**ubxn-1, UBX domain-containing protein 1 in Caenorhabditis elegans**

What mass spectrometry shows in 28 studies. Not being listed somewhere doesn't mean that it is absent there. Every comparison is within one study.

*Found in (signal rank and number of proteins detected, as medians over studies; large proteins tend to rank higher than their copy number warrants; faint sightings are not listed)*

• embryo  no. 530 of 1900 (1 study)
• L4 larva  no. 1000 of 6000 (1 study)
• whole organism  no. 880 of 4100 (6 studies, 520 to 2100)
• whole body  no. 1000 of 5100 (8 studies, middle half 740 to 1800)
• whole worm  no. 650 of 1400 (1 study)
• young adult  no. 1500 of 5200 (2 studies, 1000 to 2000)
• whole animal  no. 1400 of 4700 (4 studies, 990 to 2300)
• dauer larva  no. 1200 of 3100 (1 study)
• intestine  no. 1100 of 2100 (1 study)
• gravid adult  no. 1500 of 3400 (1 study)
• adult worm  no. 1200 of 2100 (1 study)
• gonad  no. 1600 of 2500 (1 study)
• larva  no. 2000 of 3300 (1 study)

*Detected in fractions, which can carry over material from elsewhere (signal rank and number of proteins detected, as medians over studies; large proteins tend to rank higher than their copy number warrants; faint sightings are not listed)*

• whole-animal lysate, soluble fraction  no. 580 of 4000 (1 study)

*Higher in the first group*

• day 5 vs day 1 of adulthood, wild type — whole adult C. elegans worms — 2.1-fold (n=4)
• rpn-6 RNAi vs empty vector RNAi — whole day 5 adult Caenorhabditis elegans worms — quantified only in rpn-6 RNAi (n=3)
• cisplatin (300 ug/ml, 6 h) vs untreated — 1-day-old adult Caenorhabditis elegans wild-type worms — 1.3-fold (n=4)

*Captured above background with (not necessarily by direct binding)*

• TEBP-2::GFP IP vs untagged N2 IP — anti-GFP immunoprecipitates from extracts of Caenorhabditis elegans embryos — 2.1-fold (n=4, technical repeats)
• UFD-3 TurboID pull-down vs no TurboID control — streptavidin pull-downs from Caenorhabditis elegans worms — 150-fold (n=3)

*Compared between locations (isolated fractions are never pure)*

• gonad vs intestine, single-worm tissue — Caenorhabditis elegans — 3.4-fold lower (n=6)
• gonad vs intestine, tissue pooled from five worms — Caenorhabditis elegans — 2.9-fold lower (n=4)